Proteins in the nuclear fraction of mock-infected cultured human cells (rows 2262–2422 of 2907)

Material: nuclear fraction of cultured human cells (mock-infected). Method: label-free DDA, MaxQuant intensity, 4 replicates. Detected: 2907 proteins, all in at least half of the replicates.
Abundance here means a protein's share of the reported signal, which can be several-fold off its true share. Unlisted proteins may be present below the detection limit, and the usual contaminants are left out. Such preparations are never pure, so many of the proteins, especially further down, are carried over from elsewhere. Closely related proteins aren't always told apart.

Rank	Symbol	Protein id	Name	Amount (ppm)	Known location
2262	COPE	O14579	Coatomer subunit epsilon	6.8	cytoplasm and Golgi
2263	AHCYL1	O43865	S-adenosylhomocysteine hydrolase-like protein 1	6.8	endoplasmic reticulum and cytoplasm
2264	GSN	P06396	Gelsolin	6.8	cytoplasm and cytoskeleton
2265	MRPL49	Q13405	Large ribosomal subunit protein mL49	6.8	mitochondrion
2266	GINS4	Q9BRT9	DNA replication complex GINS protein SLD5	6.8	nucleus and chromosome
2267	RBM33	Q96EV2	RNA-binding protein 33	6.8	nucleus and cytoplasm
2268	ANXA1	P04083	Annexin A1	6.8	nucleus and cytoplasm
2269	ZFP64	Q9NTW7	Zinc finger protein 64	6.8	nucleus
2270	MRPS10	P82664	Small ribosomal subunit protein uS10m	6.7	mitochondrion
2271	VKORC1L1	Q8N0U8	Vitamin K epoxide reductase complex subunit 1-like protein 1	6.7	endoplasmic reticulum
2272	TRMT61A	Q96FX7	tRNA (adenine(58)-N(1))-methyltransferase catalytic subunit TRMT61A	6.7	nucleus
2273	MICU2	Q8IYU8	Calcium uptake protein 2, mitochondrial	6.7	mitochondrion
2274	SMC1B	Q8NDV3	Structural maintenance of chromosomes protein 1B	6.7	nucleus and chromosome
2275	CMTR1	Q8N1G2	Cap-specific mRNA (nucleoside-2'-O-)-methyltransferase 1	6.7	nucleus
2276	ZNF143	P52747	Zinc finger protein 143	6.7	nucleus
2277	EIF2D	P41214	Eukaryotic translation initiation factor 2D	6.6	cytoplasm
2278	NSFL1C	Q9UNZ2	NSFL1 cofactor p47	6.6	nucleus and Golgi
2279	EIF4G3	O43432	Eukaryotic translation initiation factor 4 gamma 3	6.6	
2280	MRPS26	Q9BYN8	Small ribosomal subunit protein mS26	6.6	mitochondrion
2281	MRPL21	Q7Z2W9	Large ribosomal subunit protein bL21m	6.6	mitochondrion
2282	ERLIN1	O75477	Erlin-1	6.6	endoplasmic reticulum
2283	ADH5	P11766	Alcohol dehydrogenase class-3	6.6	cytoplasm
2284	EML4	Q9HC35	Echinoderm microtubule-associated protein-like 4	6.6	cytoplasm and cytoskeleton
2285	FYTTD1	Q96QD9	UAP56-interacting factor	6.6	nucleus and nucleoplasm
2286	HIGD1A/HIGD1C	Q9Y241	HIG1 domain family member 1A, mitochondrial	6.5	mitochondrion
2287	LAMB1	P07942	Laminin subunit beta-1	6.5	secreted and extracellular space
2288	WDR44	Q5JSH3	WD repeat-containing protein 44	6.5	cytoplasm and cytosol
2289	GOSR1	O95249	Golgi SNAP receptor complex member 1	6.5	Golgi
2290	SCP2	P22307	Sterol carrier protein 2	6.5	peroxisome and cytoplasm
2291	PNISR	Q8TF01	Arginine/serine-rich protein PNISR	6.5	nucleus
2292	UBR4	Q5T4S7	E3 ubiquitin-protein ligase UBR4	6.4	cytoplasm and cytoskeleton
2293	EMC3	Q9P0I2	ER membrane protein complex subunit 3	6.4	endoplasmic reticulum
2294	NCAPG2	Q86XI2	Condensin-2 complex subunit G2	6.4	nucleus
2295	UBQLN4	Q9NRR5	Ubiquilin-4	6.4	nucleus and cytoplasm
2296	SLC25A4	P12235	ADP/ATP translocase 1	6.4	mitochondrion and membrane
2297	PAFAH1B2	P68402	Platelet-activating factor acetylhydrolase IB subunit alpha2	6.3	cytoplasm
2298	ADRM1	Q16186	Proteasomal ubiquitin receptor ADRM1	6.3	cytoplasm and nucleus
2299	TFG	Q92734	Protein TFG	6.3	endoplasmic reticulum
2300	DCXR	Q7Z4W1	L-xylulose reductase	6.3	membrane
2301	MARK1	Q9P0L2	Serine/threonine-protein kinase MARK1	6.3	cell membrane and cytoplasm
2302	DHX57	Q6P158	Putative ATP-dependent RNA helicase DHX57	6.3	
2303	ASPH	Q12797	Aspartyl/asparaginyl beta-hydroxylase	6.3	endoplasmic reticulum and sarcoplasmic reticulum membrane
2304	ANAPC10	Q9UM13	Anaphase-promoting complex subunit 10	6.3	
2305	NDUFA2	O43678	NADH dehydrogenase [ubiquinone] 1 alpha subcomplex subunit 2	6.3	mitochondrion
2306	NDRG1	Q92597	Protein NDRG1	6.2	cytoplasm and cytosol
2307	FRG1	Q14331	Protein FRG1	6.2	nucleus and cajal body
2308	CAPNS1	P04632	Calpain small subunit 1	6.2	cytoplasm and cell membrane
2309	SEC16A	O15027	Protein transport protein Sec16A	6.2	endoplasmic reticulum and Golgi
2310	SEC23B	Q15437	Protein transport protein Sec23B	6.2	cytoplasmic vesicle and copii-coated vesicle membrane
2311	HYPK	Q9NX55	Huntingtin-interacting protein K	6.2	nucleus and cytoplasm
2312	ESYT2	A0FGR8	Extended synaptotagmin-2	6.2	cell membrane and endoplasmic reticulum
2313	STX12	Q86Y82	Syntaxin-12	6.2	endosome membrane and Golgi
2314	CHMP2A	O43633	Charged multivesicular body protein 2a	6.2	late endosome membrane and nucleus
2315	ISG20L2	Q9H9L3	Interferon-stimulated 20 kDa exonuclease-like 2	6.2	nucleus and nucleolus
2316	NSMCE3	Q96MG7	Non-structural maintenance of chromosomes element 3 homolog	6.2	cytoplasm and nucleus
2317	ZNF24	P17028	Zinc finger protein 24	6.1	nucleus
2318	HOXC9	P31274	Homeobox protein Hox-C9	6.1	nucleus
2319	MRPL4	Q9BYD3	Large ribosomal subunit protein uL4m	6.1	mitochondrion
2320	AP3S1	Q92572	AP-3 complex subunit sigma-1	6.1	Golgi and cytoplasmic vesicle membrane
2321	POLA1	P09884	DNA polymerase alpha catalytic subunit	6.1	nucleus and cytoplasm
2322	RNPEP	Q9H4A4	Aminopeptidase B	6.1	secreted
2323	TMEM109	Q9BVC6	Voltage-gated monoatomic cation channel TMEM109	6.1	nucleus and endoplasmic reticulum
2324	FIBP	O43427	Acidic fibroblast growth factor intracellular-binding protein	6.1	nucleus and endomembrane system
2325	AKR7A2	O43488	Aflatoxin B1 aldehyde reductase member 2	6.1	mitochondrion and Golgi
2326	LACTB	P83111	Serine beta-lactamase-like protein LACTB, mitochondrial	6.1	mitochondrion
2327	PIP4K2A	P48426	Phosphatidylinositol 5-phosphate 4-kinase type-2 alpha	6.1	cell membrane and nucleus
2328	EDC3	Q96F86	Enhancer of mRNA-decapping protein 3	6	cytoplasm and p-body
2329	CAVIN1	Q6NZI2	Caveolae-associated protein 1	6	membrane and caveola
2330	NAXE	Q8NCW5	NAD(P)H-hydrate epimerase	6	mitochondrion and secreted
2331	ACP1	P24666	Low molecular weight phosphotyrosine protein phosphatase	6	cytoplasm
2332	MARK3	P27448	MAP/microtubule affinity-regulating kinase 3	6	cell membrane and cell projection
2333	POLR3C	Q9BUI4	DNA-directed RNA polymerase III subunit RPC3	6	nucleus
2334	AP1G1	O43747	AP-1 complex subunit gamma-1	6	Golgi and cytoplasmic vesicle
2335	DAXX	Q9UER7	Death domain-associated protein 6	6	cytoplasm and nucleus
2336	AFF4	Q9UHB7	AF4/FMR2 family member 4	5.9	nucleus and chromosome
2337	PTRH2	Q9Y3E5	Peptidyl-tRNA hydrolase 2, mitochondrial	5.9	mitochondrion
2338	CDC42	P60953	Cell division control protein 42 homolog	5.9	cell membrane and cytoplasm
2339	GET4	Q7L5D6	Golgi to ER traffic protein 4 homolog	5.9	cytoplasm and cytosol
2340	MCM10	Q7L590	Protein MCM10 homolog	5.9	nucleus
2341	NCAPG	Q9BPX3	Condensin complex subunit 3	5.9	nucleus and cytoplasm
2342	PRKAR1A	P10644	cAMP-dependent protein kinase type I-alpha regulatory subunit	5.8	cell membrane
2343	THEM6	Q8WUY1	Protein THEM6	5.8	secreted
2344	RAB11FIP1	Q6WKZ4	Rab11 family-interacting protein 1	5.8	recycling endosome and cytoplasmic vesicle
2345	PFN2	P35080	Profilin-2	5.8	cytoplasm and cytoskeleton
2346	CISD2	Q8N5K1	CDGSH iron-sulfur domain-containing protein 2	5.8	endoplasmic reticulum and mitochondrion
2347	INTS5	Q6P9B9	Integrator complex subunit 5	5.8	nucleus and cytoplasm
2348	PLD3	Q8IV08	5'-3' exonuclease PLD3	5.8	endoplasmic reticulum and lysosome
2349	DHFR	P00374	Dihydrofolate reductase	5.8	mitochondrion and cytoplasm
2350	GRPEL1	Q9HAV7	GrpE protein homolog 1, mitochondrial	5.8	mitochondrion
2351	CAMK2G	Q13555	Calcium/calmodulin-dependent protein kinase type II subunit gamma	5.8	sarcoplasmic reticulum membrane
2352	RNASEH2B	Q5TBB1	Ribonuclease H2 subunit B	5.8	nucleus
2353	TRIP13	Q15645	Pachytene checkpoint protein 2 homolog	5.7	
2354	DPM1	O60762	Dolichol-phosphate mannosyltransferase subunit 1	5.7	endoplasmic reticulum
2355	MYDGF	Q969H8	Myeloid-derived growth factor	5.7	secreted and endoplasmic reticulum
2356	INTS6	Q9UL03	Integrator complex subunit 6	5.7	nucleus and chromosome
2357	REPS1	Q96D71	RalBP1-associated Eps domain-containing protein 1	5.6	membrane and clathrin-coated pit
2358	NT5DC2	Q9H857	5'-nucleotidase domain-containing protein 2	5.6	cytoplasm
2359	USP3	Q9Y6I4	Ubiquitin carboxyl-terminal hydrolase 3	5.6	nucleus and cytoplasm
2360	TUBGCP2	Q9BSJ2	Gamma-tubulin complex component 2	5.6	cytoplasm and cytoskeleton
2361	GCSH	P23434	Glycine cleavage system H protein, mitochondrial	5.6	mitochondrion
2362	PPFIBP1	Q86W92	Liprin-beta-1	5.6	cytoplasm and cell cortex
2363	OXCT1	P55809	Succinyl-CoA:3-ketoacid coenzyme A transferase 1, mitochondrial	5.6	mitochondrion
2364	VPS29	Q9UBQ0	Vacuolar protein sorting-associated protein 29	5.5	cytoplasm and membrane
2365	FLAD1	Q8NFF5	FAD synthase	5.5	mitochondrion and cytoplasm
2366	NIPSNAP1	Q9BPW8	Protein NipSnap homolog 1	5.5	mitochondrion
2367	SORD	Q00796	Sorbitol dehydrogenase	5.5	mitochondrion and cell projection
2368	TBCE	Q15813	Tubulin-specific chaperone E	5.5	cytoplasm and cytoskeleton
2369	ABHD10	Q9NUJ1	Palmitoyl-protein thioesterase ABHD10, mitochondrial	5.5	mitochondrion
2370	NANS	Q9NR45	N-acetylneuraminate-9-phosphate synthase	5.5	
2371	EIF2B1	Q14232	Translation initiation factor eIF2B subunit alpha	5.4	cytoplasm and cytosol
2372	SARS2	Q9NP81	Serine--tRNA ligase, mitochondrial	5.4	mitochondrion
2373	MRPL16	Q9NX20	Large ribosomal subunit protein uL16m	5.4	mitochondrion
2374	TYMS	P04818	Thymidylate synthase	5.4	nucleus and cytoplasm
2375	PPP6R1	Q9UPN7	Serine/threonine-protein phosphatase 6 regulatory subunit 1	5.4	cytoplasm
2376	TMEM11	P17152	Transmembrane protein 11, mitochondrial	5.4	mitochondrion
2377	NEDD4L/NEDD4	Q96PU5	E3 ubiquitin-protein ligase NEDD4-like	5.4	cytoplasm and Golgi
2378	ECI2	O75521	Enoyl-CoA delta isomerase 2	5.4	mitochondrion and peroxisome
2379	CISD1	Q9NZ45	CDGSH iron-sulfur domain-containing protein 1	5.4	mitochondrion
2380	INTS13	Q9NVM9	Integrator complex subunit 13	5.4	nucleus and cytoplasm
2381	CUTC	Q9NTM9	Copper homeostasis protein cutC homolog	5.4	cytoplasm and nucleus
2382	GRAMD1A	Q96CP6	Protein Aster-A	5.4	endoplasmic reticulum and cell membrane
2383	ALDH3A2	P51648	Aldehyde dehydrogenase family 3 member A2	5.3	microsome membrane and endoplasmic reticulum
2384	WAC	Q9BTA9	WW domain-containing adapter protein with coiled-coil	5.3	nucleus
2385	NOB1	Q9ULX3	RNA-binding protein NOB1	5.3	nucleus
2386	IQGAP2	Q13576	Ras GTPase-activating-like protein IQGAP2	5.3	
2387	BIRC6	Q9NR09	Dual E2 ubiquitin-conjugating enzyme/E3 ubiquitin-protein ligase BIRC6	5.3	Golgi and endosome
2388	UGDH	O60701	UDP-glucose 6-dehydrogenase	5.3	
2389	MRPL39	Q9NYK5	Large ribosomal subunit protein mL39	5.3	mitochondrion
2390	HEXB	P07686	Beta-hexosaminidase subunit beta	5.3	lysosome and cytoplasmic vesicle
2391	ACBD5	Q5T8D3	Acyl-CoA-binding domain-containing protein 5	5.3	peroxisome
2392	DNAJB6	O75190	DnaJ homolog subfamily B member 6	5.3	cytoplasm and perinuclear region
2393	TMEM14C	Q9P0S9	Transmembrane protein 14C	5.3	mitochondrion
2394	GCDH	Q92947	Glutaryl-CoA dehydrogenase, mitochondrial	5.3	mitochondrion
2395	CBFB	Q13951	Core-binding factor subunit beta	5.3	nucleus
2396	COPG2	Q9UBF2	Coatomer subunit gamma-2	5.2	cytoplasm and cytosol
2397	TIMM44	O43615	Mitochondrial import inner membrane translocase subunit TIM44	5.2	mitochondrion
2398	WDHD1	O75717	WD repeat and HMG-box DNA-binding protein 1	5.2	nucleus and nucleoplasm
2399	ZCCHC3	Q9NUD5	Zinc finger CCHC domain-containing protein 3	5.2	cytoplasm
2400	SCAMP2	O15127	Secretory carrier-associated membrane protein 2	5.1	Golgi and recycling endosome membrane
2401	PCF11	O94913	Pre-mRNA cleavage complex 2 protein Pcf11	5.1	nucleus
2402	RETREG3	Q86VR2	Reticulophagy regulator 3	5.1	endoplasmic reticulum
2403	SH3BGRL3	Q9H299	SH3 domain-binding glutamic acid-rich-like protein 3	5.1	cytoplasm and cytosol
2404	PAIP1	Q9H074	Polyadenylate-binding protein-interacting protein 1	5.1	cytoplasm
2405	NOSIP	Q9Y314	Nitric oxide synthase-interacting protein	5.1	cytoplasm and nucleus
2406	HADH	Q16836	Hydroxyacyl-coenzyme A dehydrogenase, mitochondrial	5.1	mitochondrion
2407	NCAPD3	P42695	Condensin-2 complex subunit D3	5	nucleus
2408	MRPL3	P09001	Large ribosomal subunit protein uL3m	5	mitochondrion
2409	POLD2	P49005	DNA polymerase delta subunit 2	5	nucleus
2410	HGH1	Q9BTY7	Protein HGH1 homolog	5	
2411	AGPAT5	Q9NUQ2	1-acyl-sn-glycerol-3-phosphate acyltransferase epsilon	5	endoplasmic reticulum and nucleus
2412	ATP6AP1	Q15904	V-type proton ATPase subunit S1	5	endoplasmic reticulum and cytoplasmic vesicle
2413	MRPL55	Q7Z7F7	Large ribosomal subunit protein mL55	5	mitochondrion
2414	SNX3	O60493	Sorting nexin-3	4.9	early endosome and cytoplasmic vesicle
2415	GEMIN7	Q9H840	Gem-associated protein 7	4.9	nucleus and nucleoplasm
2416	USP48	Q86UV5	Ubiquitin carboxyl-terminal hydrolase 48	4.9	cytoplasm and nucleus
2417	SEPHS1	P49903	Selenide, water dikinase 1	4.9	cell membrane and nucleus
2418	RLIG1	Q8N999	RNA ligase 1	4.9	
2419	LAMP2	P13473	Lysosome-associated membrane glycoprotein 2	4.9	lysosome and endosome membrane
2420	DCTN4	Q9UJW0	Dynactin subunit 4	4.8	cytoplasm and cytoskeleton
2421	APOO	Q9BUR5	MICOS complex subunit MIC26	4.8	mitochondrion and secreted
2422	MRPL58	Q14197	Large ribosomal subunit protein mL62	4.8	mitochondrion